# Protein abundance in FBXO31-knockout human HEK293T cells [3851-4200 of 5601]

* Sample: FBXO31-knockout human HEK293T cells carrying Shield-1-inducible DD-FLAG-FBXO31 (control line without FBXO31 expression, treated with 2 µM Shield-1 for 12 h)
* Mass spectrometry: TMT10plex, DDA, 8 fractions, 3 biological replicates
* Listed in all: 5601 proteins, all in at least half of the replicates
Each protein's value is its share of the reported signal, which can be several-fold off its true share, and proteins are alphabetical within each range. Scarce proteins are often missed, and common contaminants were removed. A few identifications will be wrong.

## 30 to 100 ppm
* AAGAB – Alpha- and gamma-adaptin-binding protein p34
* ABHD12 – Lysophosphatidylserine lipase ABHD12
* ACBD5 – Acyl-CoA-binding domain-containing protein 5
* ACP2 – Lysosomal acid phosphatase
* ACSS1 – Acetyl-coenzyme A synthetase 2-like, mitochondrial
* ADO – 2-aminoethanethiol dioxygenase
* AGPAT5 – 1-acyl-sn-glycerol-3-phosphate acyltransferase epsilon
* ALG1 – Chitobiosyldiphosphodolichol beta-mannosyltransferase
* ALG13 – UDP-N-acetylglucosamine transferase subunit ALG13
* ANKMY2 – Ankyrin repeat and MYND domain-containing protein 2
* ANKRD40 – Ankyrin repeat domain-containing protein 40
* AP4E1 – AP-4 complex subunit epsilon-1
* ARAP1 – Arf-GAP with Rho-GAP domain, ANK repeat and PH domain-containing protein 1
* ARG2 – Arginase-2, mitochondrial
* ARHGAP10 – Rho GTPase-activating protein 10
* ARHGAP35 – Rho GTPase-activating protein 35
* ARHGEF10 – Rho guanine nucleotide exchange factor 10
* ARL2 – ADP-ribosylation factor-like protein 2
* ARL5B – ADP-ribosylation factor-like protein 5B
* ARL6IP4 – ADP-ribosylation factor-like protein 6-interacting protein 4
* ARV1 – Protein ARV1
* ASPM – Abnormal spindle-like microcephaly-associated protein
* ATF7 – Cyclic AMP-dependent transcription factor ATF-7
* ATG7 – Ubiquitin-like modifier-activating enzyme ATG7
* BCAP29 – B-cell receptor-associated protein 29
* BCL2L13 – Bcl-2-like protein 13
* BIRC2 – Baculoviral IAP repeat-containing protein 2
* BNIP2 – BCL2/adenovirus E1B 19 kDa protein-interacting protein 2
* BPGM – Bisphosphoglycerate mutase
* BRF1 – Transcription factor IIIB 90 kDa subunit
* BRIP1 – Fanconi anemia group J protein
* C15orf40 – UPF0235 protein C15orf40
* C2orf49 – Ashwin
* CALCOCO1 – Calcium-binding and coiled-coil domain-containing protein 1
* CAMLG – Guided entry of tail-anchored proteins factor CAMLG
* CAND2 – Cullin-associated NEDD8-dissociated protein 2
* CARHSP1 – Calcium-regulated heat-stable protein 1
* CASC3 – Protein CASC3
* CCDC117 – Coiled-coil domain-containing protein 117
* CCDC127 – Coiled-coil domain-containing protein 127
* CCNC – Cyclin-C
* CCNL1 – Cyclin-L1
* CCZ1B – Vacuolar fusion protein CCZ1 homolog B
* CD63 – CD63 antigen
* CDC42BPB – Serine/threonine-protein kinase MRCK beta
* CDC42EP1 – Cdc42 effector protein 1
* CENPB – Major centromere autoantigen B
* CENPU – Centromere protein U
* CEP350 – Centrosome-associated protein 350
* CEPT1 – Choline/ethanolaminephosphotransferase 1
* CFAP97 – Cilia- and flagella-associated protein 97
* CHM – Rab proteins geranylgeranyltransferase component A 1
* CIAO2B – Cytosolic iron-sulfur assembly component 2B
* CISD1 – CDGSH iron-sulfur domain-containing protein 1
* CLGN – Calmegin
* CNOT4 – CCR4-NOT transcription complex subunit 4
* CNOT7 – CCR4-NOT transcription complex subunit 7
* COA3 – Cytochrome c oxidase assembly factor 3 homolog, mitochondrial
* COQ3 – Ubiquinone biosynthesis O-methyltransferase, mitochondrial
* COX7A2L – Cytochrome c oxidase subunit 7A2-like, mitochondrial
* COX7C – Cytochrome c oxidase subunit 7C, mitochondrial
* CRMP1 – Dihydropyrimidinase-related protein 1
* CST3 – Cystatin-C
* CTSZ – Cathepsin Z
* DAGLB – Diacylglycerol lipase-beta
* DCAF8 – DDB1- and CUL4-associated factor 8
* DCLK1 – Serine/threonine-protein kinase DCLK1
* DCTN6 – Dynactin subunit 6
* DDAH2 – Putative hydrolase DDAH2
* DDB2 – DNA damage-binding protein 2
* DENND4A – C-myc promoter-binding protein
* DERA – Deoxyribose-phosphate aldolase
* DERL1 – Derlin-1
* DHPS – Deoxyhypusine synthase
* DIS3L2 – DIS3-like exonuclease 2
* DPP8 – Dipeptidyl peptidase 8
* DVL2 – Segment polarity protein dishevelled homolog DVL-2
* EAPP – E2F-associated phosphoprotein
* ECI1 – Enoyl-CoA delta isomerase 1, mitochondrial
* EEF1A2 – Elongation factor 1-alpha 2
* EIPR1 – EARP and GARP complex-interacting protein 1
* ELP4 – Elongator complex protein 4
* ENO2 – Gamma-enolase
* ERG28 – Ergosterol biosynthetic protein 28 homolog
* ERLEC1 – Endoplasmic reticulum lectin 1
* FADD – FAS-associated death domain protein
* FAM118B – Protein FAM118B
* FAM169A – Soluble lamin-associated protein of 75 kDa
* FAM32A – Protein FAM32A
* FASTKD2 – FAST kinase domain-containing protein 2, mitochondrial
* FBXO3 – F-box only protein 3
* FBXO7 – F-box only protein 7
* FBXO9 – F-box only protein 9
* FBXW11 – F-box/WD repeat-containing protein 11
* FCHO2 – F-BAR domain only protein 2
* FDX1 – Adrenodoxin, mitochondrial
* FKBP11 – Peptidyl-prolyl cis-trans isomerase FKBP11
* FLVCR1 – Choline/ethanolamine transporter FLVCR1
* FYCO1 – FYVE and coiled-coil domain-containing protein 1
* FYN – Tyrosine-protein kinase Fyn
* GATA6 – Transcription factor GATA-6
* GATC – Glutamyl-tRNA(Gln) amidotransferase subunit C, mitochondrial
* GDAP2 – Ganglioside-induced differentiation-associated protein 2
* GDPD1 – Lysophospholipase D GDPD1
* GHDC – GH3 domain-containing protein
* GINS2 – DNA replication complex GINS protein PSF2
* GLCE – D-glucuronyl C5-epimerase
* GNB1 – Guanine nucleotide-binding protein G(I)/G(S)/G(T) subunit beta-1
* GOLM2 – Protein GOLM2
* GPATCH11 – G patch domain-containing protein 11
* GPN3 – GPN-loop GTPase 3
* GSTZ1 – Maleylacetoacetate isomerase
* GTF2A2 – Transcription initiation factor IIA subunit 2
* HDAC6 – Protein deacetylase HDAC6
* HGH1 – Protein HGH1 homolog
* HPS6 – BLOC-2 complex member HPS6
* HRAS – GTPase HRas
* HSD17B11 – Estradiol 17-beta-dehydrogenase 11
* ICMT – Protein-S-isoprenylcysteine O-methyltransferase
* IMP3 – U3 small nucleolar ribonucleoprotein protein IMP3
* ING5 – Inhibitor of growth protein 5
* INPP5F – Phosphatidylinositide phosphatase SAC2
* INPPL1 – Phosphatidylinositol 3,4,5-trisphosphate 5-phosphatase 2
* INTS4 – Integrator complex subunit 4
* INTS9 – Integrator complex subunit 9
* IPO13 – Importin-13
* IRF2BPL – Probable E3 ubiquitin-protein ligase IRF2BPL
* JADE3 – Protein Jade-3
* JAK1 – Tyrosine-protein kinase JAK1
* KCT2 – Keratinocyte-associated transmembrane protein 2
* KCTD10 – BTB/POZ domain-containing adapter for CUL3-mediated RhoA degradation protein 3
* KCTD9 – BTB/POZ domain-containing protein KCTD9
* KDM5C – Lysine-specific demethylase 5C
* KLHDC4 – Kelch domain-containing protein 4
* KNSTRN – Small kinetochore-associated protein
* KPNA3 – Importin subunit alpha-4
* KTI12 – Protein KTI12 homolog
* L3MBTL2 – Lethal(3)malignant brain tumor-like protein 2
* LCMT2 – tRNA wybutosine-synthesizing protein 4
* LENG1 – Leukocyte receptor cluster member 1
* LGMN – Legumain
* LMAN2L – VIP36-like protein
* LRCH3 – DISP complex protein LRCH3
* LRRC8A – Volume-regulated anion channel subunit LRRC8A
* LXN – Latexin
* LYRM4 – LYR motif-containing protein 4
* MALSU1 – Mitochondrial assembly of ribosomal large subunit protein 1
* MALT1 – Mucosa-associated lymphoid tissue lymphoma translocation protein 1
* MAP2K6 – Dual specificity mitogen-activated protein kinase kinase 6
* MAPK12 – Mitogen-activated protein kinase 12
* MAPK13 – Mitogen-activated protein kinase 13
* MAPRE3 – Microtubule-associated protein RP/EB family member 3
* MCAT – Malonyl-CoA-acyl carrier protein transacylase, mitochondrial
* MCM10 – Protein MCM10 homolog
* MCRS1 – Microspherule protein 1
* MECR – Enoyl-[acyl-carrier-protein] reductase, mitochondrial
* MED18 – Mediator of RNA polymerase II transcription subunit 18
* MED27 – Mediator of RNA polymerase II transcription subunit 27
* MED6 – Mediator of RNA polymerase II transcription subunit 6
* MEMO1 – Protein MEMO1
* MGAT2 – Alpha-1,6-mannosyl-glycoprotein 2-beta-N-acetylglucosaminyltransferase
* MGST3 – Glutathione S-transferase 3, mitochondrial
* MICOS13 – MICOS complex subunit MIC13
* MINDY3 – Ubiquitin carboxyl-terminal hydrolase MINDY-3
* MIOS – GATOR2 complex protein MIOS
* MMGT1 – ER membrane protein complex subunit 5
* MPDZ – Multiple PDZ domain protein
* MRPL27 – Large ribosomal subunit protein bL27m
* MRPL30 – Large ribosomal subunit protein uL30m
* MRPL49 – Large ribosomal subunit protein mL49
* MRPL55 – Large ribosomal subunit protein mL55
* MRPS11 – Small ribosomal subunit protein uS11m
* MRPS33 – Small ribosomal subunit protein mS33
* MRTFB – Myocardin-related transcription factor B
* MSI1 – RNA-binding protein Musashi homolog 1
* MSI2 – RNA-binding protein Musashi homolog 2
* MTG1 – Mitochondrial ribosome-associated GTPase 1
* MTMR3 – Phosphatidylinositol-3,5-bisphosphate 3-phosphatase MTMR3
* MTX3 – Metaxin-3
* NAA30 – N-alpha-acetyltransferase 30
* NAGK – N-acetyl-D-glucosamine kinase
* NDUFAF7 – Protein arginine methyltransferase NDUFAF7, mitochondrial
* NDUFB4 – NADH dehydrogenase [ubiquinone] 1 beta subcomplex subunit 4
* NEMP1 – Nuclear envelope integral membrane protein 1
* NEXN – Nexilin
* NFYB – Nuclear transcription factor Y subunit beta
* NIT1 – Deaminated glutathione amidase
* NR3C1 – Glucocorticoid receptor
* NSL1 – Kinetochore-associated protein NSL1 homolog
* NSMCE1 – Non-structural maintenance of chromosomes element 1 homolog
* NSMCE4A – Non-structural maintenance of chromosomes element 4 homolog A
* NT5DC3 – 5'-nucleotidase domain-containing protein 3
* NUDT1 – Oxidized purine nucleoside triphosphate hydrolase
* OFD1 – Centriole and centriolar satellite protein OFD1
* OPA3 – Optic atrophy 3 protein
* OPTN – Optineurin
* OSBPL2 – Oxysterol-binding protein-related protein 2
* OTUD5 – OTU domain-containing protein 5
* OXNAD1 – Oxidoreductase NAD-binding domain-containing protein 1
* OXR1 – Oxidation resistance protein 1
* PALM2AKAP2 – PALM2-AKAP2 fusion protein
* PARL – Presenilin-associated rhomboid-like protein, mitochondrial
* PAXX – Protein PAXX
* PCBD2 – Pterin-4-alpha-carbinolamine dehydratase 2
* PCCA – Propionyl-CoA carboxylase alpha chain, mitochondrial
* PDCL – Phosducin-like protein
* PFDN5 – Prefoldin subunit 5
* PHF23 – PHD finger protein 23
* PIP4K2A – Phosphatidylinositol 5-phosphate 4-kinase type-2 alpha
* PIR – Pirin
* PKMYT1 – Membrane-associated tyrosine- and threonine-specific cdc2-inhibitory kinase
* PLEKHA1 – Pleckstrin homology domain-containing family A member 1
* POGK – Pogo transposable element with KRAB domain
* POLE3 – DNA polymerase epsilon subunit 3
* POLG – DNA polymerase subunit gamma-1
* POLR1G – DNA-directed RNA polymerase I subunit RPA34
* POLR2G – DNA-directed RNA polymerase II subunit RPB7
* POLR3G – DNA-directed RNA polymerase III subunit RPC7
* POMP – Proteasome maturation protein
* POP7 – Ribonuclease P protein subunit p20
* POU3F3 – POU domain, class 3, transcription factor 3
* PPFIBP1 – Liprin-beta-1
* PPIC – Peptidyl-prolyl cis-trans isomerase C
* PPIP5K2 – Inositol hexakisphosphate and diphosphoinositol-pentakisphosphate kinase 2
* PPM1F – Protein phosphatase 1F
* PPP4C – Serine/threonine-protein phosphatase 4 catalytic subunit
* PRCP – Lysosomal Pro-X carboxypeptidase
* PRKCI – Protein kinase C iota type
* PRORP – Mitochondrial ribonuclease P catalytic subunit
* PTBP3 – Polypyrimidine tract-binding protein 3
* PTCD1 – Pentatricopeptide repeat-containing protein 1, mitochondrial
* PTEN – Phosphatidylinositol 3,4,5-trisphosphate 3-phosphatase and dual-specificity protein phosphatase PTEN
* PTER – N-acetyltaurine hydrolase
* PTGR2 – Prostaglandin reductase 2
* PTGR3 – Prostaglandin reductase 3
* PTPN12 – Tyrosine-protein phosphatase non-receptor type 12
* QTRT1 – Queuine tRNA-ribosyltransferase catalytic subunit 1
* RAB31 – Ras-related protein Rab-31
* RABAC1 – Prenylated Rab acceptor protein 1
* RABIF – Guanine nucleotide exchange factor MSS4
* RAD51 – DNA repair protein RAD51 homolog 1
* RAF1 – RAF proto-oncogene serine/threonine-protein kinase
* RBBP9 – Serine hydrolase RBBP9
* RBIS – Ribosomal biogenesis factor
* RBM33 – RNA-binding protein 33
* RFTN1 – Raftlin
* RIMOC1 – RAB7A-interacting MON1-CCZ1 complex subunit 1
* RING1 – E3 ubiquitin-protein ligase RING1
* RMND1 – Required for meiotic nuclear division protein 1 homolog
* RNF123 – E3 ubiquitin-protein ligase RNF123
* RPAP1 – RNA polymerase II-associated protein 1
* RPL36AL – Ribosomal protein eL42-like
* RPP40 – Ribonuclease P protein subunit p40
* RRAGA – Ras-related GTP-binding protein A
* RTN4IP1 – NAD(P)H oxidoreductase RTN4IP1, mitochondrial
* SALL2 – Sal-like protein 2
* SARM1 – NAD(+) hydrolase SARM1
* SATB1 – DNA-binding protein SATB1
* SCD – Stearoyl-CoA desaturase
* SCD5 – Stearoyl-CoA desaturase 5
* SEC11C – Signal peptidase complex catalytic subunit SEC11C
* SELENBP1 – Methanethiol oxidase
* SELENOF – Selenoprotein F
* SENP6 – Sentrin-specific protease 6
* SH3GL3 – Endophilin-A3
* SHC1 – SHC-transforming protein 1
* SLAIN1 – SLAIN motif-containing protein 1
* SLC25A12 – Electrogenic aspartate/glutamate antiporter SLC25A12, mitochondrial
* SLC25A33 – Solute carrier family 25 member 33
* SLC30A1 – Proton-coupled zinc antiporter SLC30A1
* SLC33A1 – Acetyl-coenzyme A transporter 1
* SMAD3 – Mothers against decapentaplegic homolog 3
* SORBS3 – Vinexin
* SPATS2L – SPATS2-like protein
* SPC24 – Kinetochore protein Spc24
* SPG21 – Maspardin
* SPR – Sepiapterin reductase
* SRC – Proto-oncogene tyrosine-protein kinase Src
* STK3 – Serine/threonine-protein kinase 3
* STMN3 – Stathmin-3
* STRN4 – Striatin-4
* STX3 – Syntaxin-3
* STX8 – Syntaxin-8
* SULT1A1 – Sulfotransferase 1A1
* SUN2 – SUN domain-containing protein 2
* SURF1 – Surfeit locus protein 1
* SUV39H1 – Histone-lysine N-methyltransferase SUV39H1
* SYNJ2BP – Synaptojanin-2-binding protein
* SZRD1 – SUZ RNA-binding domain-containing
* TANC1 – Protein TANC1
* TCF3 – Transcription factor E2-alpha
* TDRD3 – Tudor domain-containing protein 3
* TDRP – Testis development-related protein
* TFAP4 – Transcription factor AP-4
* THADA – tRNA (32-2'-O)-methyltransferase regulator THADA
* TIA1 – Cytotoxic granule associated RNA binding protein TIA1
* TIGAR – Fructose-2,6-bisphosphatase TIGAR
* TMED1 – Transmembrane emp24 domain-containing protein 1
* TMED3 – Transmembrane emp24 domain-containing protein 3
* TMED8 – Protein TMED8
* TMEM14C – Transmembrane protein 14C
* TMEM192 – Transmembrane protein 192
* TMEM209 – Transmembrane protein 209
* TMEM245 – Transmembrane protein 245
* TMEM38B – Trimeric intracellular cation channel type B
* TMEM65 – Transmembrane protein 65
* TMSB10 – Thymosin beta-10
* TNIK – TRAF2 and NCK-interacting protein kinase
* TOMM22 – Mitochondrial import receptor subunit TOM22 homolog
* TOP3A – DNA topoisomerase 3-alpha
* TOP3B – DNA topoisomerase 3-beta-1
* TPBG – Trophoblast glycoprotein
* TRAPPC10 – Trafficking protein particle complex subunit 10
* TRAPPC13 – Trafficking protein particle complex subunit 13
* TRIM56 – E3 ubiquitin-protein ligase TRIM56
* TRIP6 – Thyroid receptor-interacting protein 6
* TSEN34 – tRNA-splicing endonuclease subunit Sen34
* TSR3 – 18S rRNA aminocarboxypropyltransferase
* TSSC4 – U5 small nuclear ribonucleoprotein TSSC4
* TUSC2 – Tumor suppressor candidate 2
* TUT1 – Speckle targeted PIP5K1A-regulated poly(A) polymerase
* TYSND1 – Peroxisomal leader peptide-processing protease
* UBAC2 – Ubiquitin-associated domain-containing protein 2
* UBE2G1 – Ubiquitin-conjugating enzyme E2 G1
* UCKL1 – Uridine-cytidine kinase-like 1
* UGT8 – 2-hydroxyacylsphingosine 1-beta-galactosyltransferase
* UIMC1 – BRCA1-A complex subunit RAP80
* UQCC1 – Ubiquinol-cytochrome c reductase complex assembly factor 1
* USF2 – Upstream stimulatory factor 2
* USP3 – Ubiquitin carboxyl-terminal hydrolase 3
* WASF1 – Actin-binding protein WASF1
* WDCP – WD repeat and coiled-coil-containing protein
* WDR73 – Integrator complex assembly factor WDR73
* WIPI2 – WD repeat domain phosphoinositide-interacting protein 2
* YJU2 – Splicing factor YJU2
* ZCCHC3 – Zinc finger CCHC domain-containing protein 3
* ZCCHC8 – Zinc finger CCHC domain-containing protein 8
* ZFAND1 – AN1-type zinc finger protein 1
* ZFC3H1 – Zinc finger C3H1 domain-containing protein
* ZFHX4 – Zinc finger homeobox protein 4
* ZGPAT – Zinc finger CCCH-type with G patch domain-containing protein
* ZNF106 – Zinc finger protein 106
* ZNF281 – Zinc finger protein 281
* ZNF330 – Zinc finger protein 330
* ZNF384 – Zinc finger protein 384
* ZNF48 – Zinc finger protein 48
* ZNF492 – Zinc finger protein 492
* ZNF574 – Zinc finger protein 574
* ZNF644 – Zinc finger protein 644
* ZNF768 – Zinc finger protein 768